Caenorhabditis elegans ttr-2 Transthyretin-like protein 2

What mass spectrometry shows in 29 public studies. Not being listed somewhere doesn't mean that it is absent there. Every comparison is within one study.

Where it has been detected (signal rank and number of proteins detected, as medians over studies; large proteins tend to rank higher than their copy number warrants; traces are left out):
* whole organism [no. 480 of 3800 (7 studies, 200 to 2600)]
* dauer larva [no. 530 of 3100 (1 study)]
* whole body [no. 720 of 5100 (6 studies, 370 to 2900)]
* young adult [no. 890 of 4900 (3 studies, 530 to 1800)]
* adult worm [no. 610 of 2100 (1 study)]
* whole animal [no. 900 of 4300 (5 studies, 2 to 2000)]
* whole worm [no. 640 of 1400 (1 study)]
* L4 larva [no. 1100 of 3800 (2 studies, 1000 to 1200)]
* larva [no. 1100 of 3300 (1 study)]
* gravid adult [no. 1800 of 3400 (1 study)]
* gonad [no. 1800 of 2700 (1 study)]

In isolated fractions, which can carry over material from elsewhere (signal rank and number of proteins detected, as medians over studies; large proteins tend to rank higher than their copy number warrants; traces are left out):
* whole-animal lysate, soluble fraction [no. 430 of 4000 (1 study)]
* larva, soluble fraction [no. 230 of 790 (1 study)]
* whole animal, polysomes [no. 650 of 2900 (1 study)]
* whole-animal lysate, insoluble fraction [no. 750 of 2700 (1 study)]

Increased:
* single whole adult Caenorhabditis elegans worms; adult day 10 vs adult day 1: 6.4-fold (n=10)
* single whole adult Caenorhabditis elegans worms; adult day 5 vs adult day 1: 3.9-fold (n=11)
* single whole adult Caenorhabditis elegans worms; adult day 10 vs adult day 5: 1.6-fold (n=10)
* insoluble protein aggregates from Caenorhabditis elegans; day 6 vs day 0, wild type: 8.8-fold (n=3)
* whole adult C. elegans worms; day 15 vs day 1 of adulthood, wild type: 5.3-fold (n=4)
* whole adult Caenorhabditis elegans worms fed E. coli HT115; adult day 12 vs adult day 2, both control RNAi: 6.7-fold (n=5)

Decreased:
* whole daf-2(e1370) mutant Caenorhabditis elegans larvae; L3 larvae (exiting dauer) vs dauer larvae: 4.1-fold (n=3)

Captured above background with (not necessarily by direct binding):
* streptavidin pull-downs from Caenorhabditis elegans worms; UFD-3 TurboID pull-down vs no TurboID control: 6.1-fold (n=3)